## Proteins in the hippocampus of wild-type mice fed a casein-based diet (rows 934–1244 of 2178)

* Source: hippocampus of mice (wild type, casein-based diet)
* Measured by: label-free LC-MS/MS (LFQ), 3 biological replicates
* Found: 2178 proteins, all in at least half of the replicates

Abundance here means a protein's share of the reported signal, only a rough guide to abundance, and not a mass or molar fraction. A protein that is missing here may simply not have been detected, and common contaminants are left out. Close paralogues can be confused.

* Sbf1 – Myotubularin-related protein 5; 98 ppm
* Cst3 – Cystatin-C; 98 ppm
* Ppme1 – Protein phosphatase methylesterase 1; 97 ppm
* Rpl19 – Large ribosomal subunit protein eL19; 97 ppm
* Yars1 – Tyrosine--tRNA ligase, cytoplasmic; 97 ppm
* Srsf1 – Serine/arginine-rich splicing factor 1; 97 ppm
* G3bp2 – Ras GTPase-activating protein-binding protein 2; 97 ppm
* Septin2 – Septin-2; 97 ppm
* Clip2 – CAP-Gly domain-containing linker protein 2; 96 ppm
* Tst – Thiosulfate sulfurtransferase; 96 ppm
* Eef1d – Elongation factor 1-delta; 96 ppm
* Eif4b – Eukaryotic translation initiation factor 4B; 96 ppm
* Abi2 – Abl interactor 2; 95 ppm
* Synpr – Synaptoporin; 95 ppm
* Rps17 – Small ribosomal subunit protein eS17; 95 ppm
* Pals2 – Protein PALS2; 94 ppm
* Etfdh – Electron transfer flavoprotein-ubiquinone oxidoreductase, mitochondrial; 94 ppm
* Madd – MAP kinase-activating death domain protein; 94 ppm
* Hdgf – Hepatoma-derived growth factor; 94 ppm
* Timm13 – Mitochondrial import inner membrane translocase subunit Tim13; 94 ppm
* Abr – Active breakpoint cluster region-related protein; 94 ppm
* Eprs1 – Bifunctional glutamate/proline--tRNA ligase; 93 ppm
* Sptb – Spectrin beta chain, erythrocytic; 93 ppm
* Aifm1 – Apoptosis-inducing factor 1, mitochondrial; 93 ppm
* Set – Protein SET; 93 ppm
* Ube2o – (E3-independent) E2 ubiquitin-conjugating enzyme UBE2O; 93 ppm
* Lta4h – Leukotriene A-4 hydrolase; 93 ppm
* Uqcr10 – Cytochrome b-c1 complex subunit 9; 93 ppm
* Hnrnpab – Heterogeneous nuclear ribonucleoprotein A/B; 92 ppm
* Cse1l – Exportin-2; 92 ppm
* Naca – Nascent polypeptide-associated complex subunit alpha, muscle-specific form; 92 ppm
* Hyou1 – Hypoxia up-regulated protein 1; 92 ppm
* Tollip – Toll-interacting protein; 92 ppm
* Epdr1 – Mammalian ependymin-related protein 1; 92 ppm
* Mff – Mitochondrial fission factor; 92 ppm
* Gmps – GMP synthase [glutamine-hydrolyzing]; 91 ppm
* Cops3 – COP9 signalosome complex subunit 3; 91 ppm
* Septin4 – Septin-4; 90 ppm
* Rpl27 – Large ribosomal subunit protein eL27; 90 ppm
* Uchl3/Uchl4 – Ubiquitin carboxyl-terminal hydrolase isozyme L3; 90 ppm
* Myef2 – Myelin expression factor 2; 90 ppm
* Ddx3y – ATP-dependent RNA helicase DDX3Y; 90 ppm
* Prep – Prolyl endopeptidase; 90 ppm
* Psmb7 – Proteasome subunit beta type-7; 90 ppm
* Cdc37 – Hsp90 co-chaperone Cdc37; 90 ppm
* Ap3d1 – AP-3 complex subunit delta-1; 90 ppm
* Psmc2 – 26S proteasome regulatory subunit 7; 89 ppm
* Slc2a1 – Solute carrier family 2, facilitated glucose transporter member 1; 89 ppm
* Maob – Amine oxidase [flavin-containing] B; 89 ppm
* Ryr2 – Ryanodine receptor 2; 89 ppm
* Ociad2 – OCIA domain-containing protein 2; 89 ppm
* Atp6v1g1 – V-type proton ATPase subunit G 1; 89 ppm
* Ppm1a – Protein phosphatase 1A; 89 ppm
* Ipo5 – Importin-5; 89 ppm
* Rtcb – RNA-splicing ligase RtcB homolog; 89 ppm
* Rab5c – Ras-related protein Rab-5C; 89 ppm
* Pcca – Propionyl-CoA carboxylase alpha chain, mitochondrial; 88 ppm
* Cspg5 – Chondroitin sulfate proteoglycan 5; 88 ppm
* Rps16 – Small ribosomal subunit protein uS9; 87 ppm
* Psmd1 – 26S proteasome non-ATPase regulatory subunit 1; 87 ppm
* Rps15 – Small ribosomal subunit protein uS19; 87 ppm
* Cnbp – CCHC-type zinc finger nucleic acid binding protein; 87 ppm
* Rpl31 – Large ribosomal subunit protein eL31; 87 ppm
* Kgd4 – Alpha-ketoglutarate dehydrogenase component 4; 87 ppm
* Ppm1h – Protein phosphatase 1H; 86 ppm
* Lrpprc – Leucine-rich PPR motif-containing protein, mitochondrial; 86 ppm
* Sh3bgrl – Adapter Sh3bgrl; 86 ppm
* Ablim2 – Actin-binding LIM protein 2; 86 ppm
* Mcu – Calcium uniporter protein, mitochondrial; 85 ppm
* Mink1 – Misshapen-like kinase 1; 85 ppm
* Hadh – Hydroxyacyl-coenzyme A dehydrogenase, mitochondrial; 85 ppm
* Rps23 – Small ribosomal subunit protein uS12; 85 ppm
* Fkbp4 – Peptidyl-prolyl cis-trans isomerase FKBP4; 85 ppm
* Ppp1cb – Serine/threonine-protein phosphatase PP1-beta catalytic subunit; 85 ppm
* Psmc6 – 26S proteasome regulatory subunit 10B; 84 ppm
* Scn2a – Sodium channel protein type 2 subunit alpha; 84 ppm
* Mapk10 – Mitogen-activated protein kinase 10; 83 ppm
* Snrpd2 – Small nuclear ribonucleoprotein Sm D2; 83 ppm
* Snd1 – Staphylococcal nuclease domain-containing protein 1; 82 ppm
* Mtcl3 – Microtubule cross-linking factor 3; 82 ppm
* Me3 – NADP-dependent malic enzyme, mitochondrial; 82 ppm
* Cops4 – COP9 signalosome complex subunit 4; 81 ppm
* Me1 – NADP-dependent malic enzyme; 81 ppm
* Atox1 – Copper transport protein ATOX1; 81 ppm
* Actr1a – Alpha-centractin; 81 ppm
* Olfm1 – Noelin; 81 ppm
* Rps27 – Small ribosomal subunit protein eS27; 81 ppm
* Smap1 – Stromal membrane-associated protein 1; 81 ppm
* H1-2 – Histone H1.2; 81 ppm
* Psmb4 – Proteasome subunit beta type-4; 81 ppm
* Ndufab1 – Acyl carrier protein, mitochondrial; 81 ppm
* Pde1a – Dual specificity calcium/calmodulin-dependent 3',5'-cyclic nucleotide phosphodiesterase 1A; 80 ppm
* Strap – Serine-threonine kinase receptor-associated protein; 80 ppm
* Mtarc2 – Mitochondrial amidoxime reducing component 2; 80 ppm
* Gsta4 – Glutathione S-transferase A4; 80 ppm
* Iars2 – Isoleucine--tRNA ligase, mitochondrial; 80 ppm
* Atic – Bifunctional purine biosynthesis protein ATIC; 80 ppm
* Itpa – Inosine triphosphate pyrophosphatase; 79 ppm
* Pa2g4 – Proliferation-associated protein 2G4; 79 ppm
* Gria3 – Glutamate receptor 3; 79 ppm
* Rpl34 – Large ribosomal subunit protein eL34; 79 ppm
* Bphl – Serine hydrolase BPHL; 78 ppm
* Xpnpep1 – Xaa-Pro aminopeptidase 1; 78 ppm
* Rbbp9 – Serine hydrolase RBBP9; 78 ppm
* Ass1 – Argininosuccinate synthase; 78 ppm
* Pdcd6 – Programmed cell death protein 6; 78 ppm
* Ptpn11 – Tyrosine-protein phosphatase non-receptor type 11; 78 ppm
* Lxn – Latexin; 78 ppm
* Prkca – Protein kinase C alpha type; 78 ppm
* Rpl18a – Large ribosomal subunit protein eL20; 78 ppm
* Khdrbs1 – KH domain-containing, RNA-binding, signal transduction-associated protein 1; 77 ppm
* Adam23 – Disintegrin and metalloproteinase domain-containing protein 23; 77 ppm
* Agap3 – Arf-GAP with GTPase, ANK repeat and PH domain-containing protein 3; 77 ppm
* Sgta – Small glutamine-rich tetratricopeptide repeat-containing protein alpha; 77 ppm
* Rpl13a – Large ribosomal subunit protein uL13; 77 ppm
* Rps28 – Small ribosomal subunit protein eS28; 77 ppm
* Kbtbd11 – Kelch repeat and BTB domain-containing protein 11; 77 ppm
* H2az2/H2az1 – Histone H2A.V; 77 ppm
* Pdcd6ip – Programmed cell death 6-interacting protein; 76 ppm
* Grhpr – Glyoxylate reductase/hydroxypyruvate reductase; 76 ppm
* Plppr4 – Phospholipid phosphatase-related protein type 4; 76 ppm
* Psmd11 – 26S proteasome non-ATPase regulatory subunit 11; 76 ppm
* Hdgfl3 – Hepatoma-derived growth factor-related protein 3; 75 ppm
* Plxna4 – Plexin-A4; 75 ppm
* Mlf2 – Myeloid leukemia factor 2; 75 ppm
* Rab18 – Ras-related protein Rab-18; 75 ppm
* Psmc4 – 26S proteasome regulatory subunit 6B; 75 ppm
* Prkar1a – cAMP-dependent protein kinase type I-alpha regulatory subunit; 75 ppm
* Kctd12 – BTB/POZ domain-containing protein KCTD12; 75 ppm
* Hspa1a/Hspa1b – Heat shock 70 kDa protein 1A; 75 ppm
* Sh3gl1 – Endophilin-A2; 75 ppm
* Ndrg4 – Protein NDRG4; 74 ppm
* Ap3m2 – AP-3 complex subunit mu-2; 74 ppm
* Prpf19 – Pre-mRNA-processing factor 19; 74 ppm
* Ptprd – Receptor-type tyrosine-protein phosphatase delta; 74 ppm
* Chmp4b – Charged multivesicular body protein 4b; 74 ppm
* Serbp1 – SERPINE1 mRNA-binding protein 1; 73 ppm
* Twf2 – Twinfilin-2; 73 ppm
* Dync1li2 – Cytoplasmic dynein 1 light intermediate chain 2; 73 ppm
* Nutf2 – Nuclear transport factor 2; 73 ppm
* Elavl4 – ELAV-like protein 4; 73 ppm
* Sec22b – Vesicle-trafficking protein SEC22b; 73 ppm
* Cntnap2 – Contactin-associated protein-like 2; 73 ppm
* C1qbp – Complement component 1 Q subcomponent-binding protein, mitochondrial; 72 ppm
* Adk – Adenosine kinase; 72 ppm
* Rab4a – Ras-related protein Rab-4A; 72 ppm
* Nars1 – Asparagine--tRNA ligase, cytoplasmic; 72 ppm
* Rpl36a – Large ribosomal subunit protein eL42; 72 ppm
* Ddx17 – Probable ATP-dependent RNA helicase DDX17; 72 ppm
* Cask – Peripheral plasma membrane protein CASK; 72 ppm
* Gas7 – Growth arrest-specific protein 7; 72 ppm
* Gps1 – COP9 signalosome complex subunit 1; 71 ppm
* Cds2 – Phosphatidate cytidylyltransferase 2; 71 ppm
* Appl1 – DCC-interacting protein 13-alpha; 71 ppm
* Fis1 – Mitochondrial fission 1 protein; 71 ppm
* Ppp2cb – Serine/threonine-protein phosphatase 2A catalytic subunit beta isoform; 71 ppm
* Agk – Acylglycerol kinase, mitochondrial; 71 ppm
* Lgalsl – Galectin-related protein; 71 ppm
* Srsf7 – Serine/arginine-rich splicing factor 7; 71 ppm
* Pgd – 6-phosphogluconate dehydrogenase, decarboxylating; 70 ppm
* Gk – Glycerol kinase; 70 ppm
* Ndufb1 – NADH dehydrogenase [ubiquinone] 1 beta subcomplex subunit 1; 70 ppm
* Pdia6 – Protein disulfide-isomerase A6; 70 ppm
* Nap1l4 – Nucleosome assembly protein 1-like 4; 70 ppm
* Nt5c – 5'(3')-deoxyribonucleotidase, cytosolic type; 70 ppm
* Mpc2 – Mitochondrial pyruvate carrier 2; 70 ppm
* Picalm – Phosphatidylinositol-binding clathrin assembly protein; 70 ppm
* Cbx3 – Chromobox protein homolog 3; 70 ppm
* Ncs1 – Neuronal calcium sensor 1; 70 ppm
* Hgs – Hepatocyte growth factor-regulated tyrosine kinase substrate; 70 ppm
* Epha4 – Ephrin type-A receptor 4; 70 ppm
* Clu – Clusterin; 70 ppm
* Mapk3 – Mitogen-activated protein kinase 3; 69 ppm
* Tbc1d24 – TBC1 domain family member 24; 69 ppm
* Fkbp3 – Peptidyl-prolyl cis-trans isomerase FKBP3; 69 ppm
* Opalin – Opalin; 69 ppm
* Trim28 – Transcription intermediary factor 1-beta; 69 ppm
* Cyb5r3 – NADH-cytochrome b5 reductase 3; 69 ppm
* Ap1g1 – AP-1 complex subunit gamma-1; 69 ppm
* Cul3 – Cullin-3; 68 ppm
* Syt2 – Synaptotagmin-2; 68 ppm
* Psmc3 – 26S proteasome regulatory subunit 6A; 68 ppm
* Twf1 – Twinfilin-1; 68 ppm
* Ndufb6 – NADH dehydrogenase [ubiquinone] 1 beta subcomplex subunit 6; 68 ppm
* Rapgef2 – Rap guanine nucleotide exchange factor 2; 68 ppm
* Mapre1 – Microtubule-associated protein RP/EB family member 1; 68 ppm
* Ptn – Pleiotrophin; 68 ppm
* Srsf2 – Serine/arginine-rich splicing factor 2; 68 ppm
* Cdh2 – Cadherin-2; 68 ppm
* Acyp1 – Acylphosphatase-1; 68 ppm
* Hnrnpdl – Heterogeneous nuclear ribonucleoprotein D-like; 67 ppm
* Endod1 – Endonuclease domain-containing 1 protein; 67 ppm
* Rpl22 – Large ribosomal subunit protein eL22; 67 ppm
* Gars1 – Glycine--tRNA ligase; 67 ppm
* Oat – Ornithine aminotransferase, mitochondrial; 67 ppm
* Acad9 – Complex I assembly factor ACAD9, mitochondrial; 67 ppm
* Sec31a – Protein transport protein Sec31A; 67 ppm
* Hepacam – Hepatic and glial cell adhesion molecule; 67 ppm
* Ntrk2 – BDNF/NT-3 growth factors receptor; 67 ppm
* Wipf3 – WAS/WASL-interacting protein family member 3; 67 ppm
* Rpl17 – Large ribosomal subunit protein uL22; 66 ppm
* Rpl35 – Large ribosomal subunit protein uL29; 66 ppm
* Plpp3 – Phospholipid phosphatase 3; 66 ppm
* Cyria – CYFIP-related Rac1 interactor A; 66 ppm
* Src – Proto-oncogene tyrosine-protein kinase Src; 66 ppm
* H2ax – Histone H2AX; 66 ppm
* Capn2 – Calpain-2 catalytic subunit; 66 ppm
* Cops2 – COP9 signalosome complex subunit 2; 66 ppm
* Ssb – Lupus La protein homolog; 65 ppm
* Nck2 – Cytoplasmic protein NCK2; 65 ppm
* Stx7 – Syntaxin-7; 65 ppm
* Mt1 – Metallothionein-1; 65 ppm
* Rps20 – Small ribosomal subunit protein uS10; 65 ppm
* Gabrb3 – Gamma-aminobutyric acid receptor subunit beta-3; 65 ppm
* Kpna3 – Importin subunit alpha-4; 64 ppm
* Farp1 – FERM, ARHGEF and pleckstrin domain-containing protein 1; 64 ppm
* Ykt6 – Synaptobrevin homolog YKT6; 64 ppm
* Micos13 – MICOS complex subunit MIC13; 64 ppm
* Wdr47 – WD repeat-containing protein 47; 64 ppm
* Ubqln1 – Ubiquilin-1; 64 ppm
* Sri – Sorcin; 64 ppm
* Gabbr2 – Gamma-aminobutyric acid type B receptor subunit 2; 64 ppm
* Vamp1 – Vesicle-associated membrane protein 1; 64 ppm
* Stxbp5 – Syntaxin-binding protein 5; 63 ppm
* Hmgn2 – Non-histone chromosomal protein HMG-17; 63 ppm
* Hsd17b10 – 3-hydroxyacyl-CoA dehydrogenase type-2; 63 ppm
* Gng5 – Guanine nucleotide-binding protein G(I)/G(S)/G(O) subunit gamma-5; 63 ppm
* Rnpep – Aminopeptidase B; 63 ppm
* Sec23a – Protein transport protein Sec23A; 63 ppm
* Hint2 – Adenosine 5'-monophosphoramidase HINT2; 63 ppm
* Hacd3 – Very-long-chain (3R)-3-hydroxyacyl-CoA dehydratase 3; 63 ppm
* Gspt1 – Eukaryotic peptide chain release factor GTP-binding subunit ERF3A; 63 ppm
* Ak5 – Adenylate kinase isoenzyme 5; 62 ppm
* Nt5dc3 – 5'-nucleotidase domain-containing protein 3; 62 ppm
* Rpl27a – Large ribosomal subunit protein uL15; 61 ppm
* Agap2 – Arf-GAP with GTPase, ANK repeat and PH domain-containing protein 2; 61 ppm
* Nudc – Nuclear migration protein nudC; 61 ppm
* Cd200 – OX-2 membrane glycoprotein; 61 ppm
* Tra2b – Transformer-2 protein homolog beta; 61 ppm
* Naxd – ATP-dependent (S)-NAD(P)H-hydrate dehydratase; 61 ppm
* Mgst3 – Glutathione S-transferase 3, mitochondrial; 61 ppm
* Mpi – Mannose-6-phosphate isomerase; 61 ppm
* Sumo2 – Small ubiquitin-related modifier 2; 61 ppm, seen in 2 of 3
* Paics – Bifunctional phosphoribosylaminoimidazole carboxylase/phosphoribosylaminoimidazole succinocarboxamide synthetase; 61 ppm
* Gsn – Gelsolin; 61 ppm
* Gna11 – Guanine nucleotide-binding protein subunit alpha-11; 60 ppm
* Ppa2 – Inorganic pyrophosphatase 2, mitochondrial; 60 ppm
* Ppif – Peptidyl-prolyl cis-trans isomerase F, mitochondrial; 60 ppm
* Rab6a – Ras-related protein Rab-6A; 60 ppm
* Timm50 – Mitochondrial import inner membrane translocase subunit TIM50; 60 ppm
* Abhd12 – Lysophosphatidylserine lipase ABHD12; 60 ppm
* Blmh – Bleomycin hydrolase; 60 ppm
* Csde1 – Cold shock domain-containing protein E1; 60 ppm
* Ube2v2 – Ubiquitin-conjugating enzyme E2 variant 2; 59 ppm
* Lrrc57 – Leucine-rich repeat-containing protein 57; 59 ppm
* Wars1 – Tryptophan--tRNA ligase, cytoplasmic; 59 ppm
* Slc12a2 – Solute carrier family 12 member 2; 59 ppm
* Gltp – Glycolipid transfer protein; 59 ppm
* Arhgef7 – Rho guanine nucleotide exchange factor 7; 58 ppm
* Fhl1 – Four and a half LIM domains protein 1; 58 ppm
* Hp1bp3 – Heterochromatin protein 1-binding protein 3; 58 ppm
* Cdv3 – Protein CDV3; 58 ppm
* Itpr1 – Inositol 1,4,5-trisphosphate-gated calcium channel ITPR1; 58 ppm
* Psmd13 – 26S proteasome non-ATPase regulatory subunit 13; 58 ppm
* Erh – Enhancer of rudimentary homolog; 58 ppm
* Pex5l – PEX5-related protein; 58 ppm
* Dhrs1 – Dehydrogenase/reductase SDR family member 1; 58 ppm
* Grm5 – Metabotropic glutamate receptor 5; 58 ppm
* Sacm1l – Phosphatidylinositol-3-phosphatase SAC1; 58 ppm
* Aimp1 – Aminoacyl tRNA synthase complex-interacting multifunctional protein 1; 58 ppm
* Rps21 – Small ribosomal subunit protein eS21; 58 ppm
* Vars1 – Valine--tRNA ligase; 58 ppm
* Trio – Triple functional domain protein; 57 ppm
* Rpl35a – Large ribosomal subunit protein eL33; 57 ppm
* Srgap3 – SLIT-ROBO Rho GTPase-activating protein 3; 57 ppm
* Rnh1 – Ribonuclease inhibitor; 57 ppm
* H1-5 – Histone H1.5; 57 ppm
* Phactr1 – Phosphatase and actin regulator 1; 57 ppm
* Nceh1 – Neutral cholesterol ester hydrolase 1; 57 ppm
* Stxbp5l – Syntaxin-binding protein 5-like; 57 ppm
* Rap1a – Ras-related protein Rap-1A; 57 ppm
* Cacybp – Calcyclin-binding protein; 57 ppm
* Pip4k2a – Phosphatidylinositol 5-phosphate 4-kinase type-2 alpha; 57 ppm
* Pip4k2c – Phosphatidylinositol 5-phosphate 4-kinase type-2 gamma; 57 ppm
* Thop1 – Thimet oligopeptidase; 57 ppm
* Tprg1l – Tumor protein p63-regulated gene 1-like protein; 57 ppm
* Psmd3 – 26S proteasome non-ATPase regulatory subunit 3; 56 ppm
* Ubxn1 – UBX domain-containing protein 1; 56 ppm
* C2cd2l – Phospholipid transfer protein C2CD2L; 56 ppm
* Arl3 – ADP-ribosylation factor-like protein 3; 56 ppm
* Mpc1 – Mitochondrial pyruvate carrier 1; 56 ppm
* Cd82 – CD82 antigen; 56 ppm
* Slc1a4 – Neutral amino acid transporter A; 56 ppm
* Caprin1 – Caprin-1; 55 ppm
* Timm8a1 – Mitochondrial import inner membrane translocase subunit Tim8 A; 55 ppm
* Rpl36 – Large ribosomal subunit protein eL36; 55 ppm
* Ndufb3 – NADH dehydrogenase [ubiquinone] 1 beta subcomplex subunit 3; 55 ppm
* Maoa – Amine oxidase [flavin-containing] A; 55 ppm
* Rpl37a – Large ribosomal subunit protein eL43; 54 ppm
* Rbm3 – RNA-binding protein 3; 54 ppm
* Dctn4 – Dynactin subunit 4; 54 ppm
* Alyref – THO complex subunit 4; 54 ppm
* Ilf2 – Interleukin enhancer-binding factor 2; 54 ppm
* Pfdn6 – Prefoldin subunit 6; 54 ppm
* Ppp2r5e – Serine/threonine-protein phosphatase 2A 56 kDa regulatory subunit epsilon isoform; 54 ppm
* Lin7c – Protein lin-7 homolog C; 54 ppm
* Akr7a2 – Aflatoxin B1 aldehyde reductase member 2; 54 ppm
* Farsb – Phenylalanine--tRNA ligase beta subunit; 54 ppm
* Rps5 – Small ribosomal subunit protein uS7; 53 ppm
* Plpbp – Pyridoxal phosphate homeostasis protein; 53 ppm
* Gsr – Glutathione reductase, mitochondrial; 53 ppm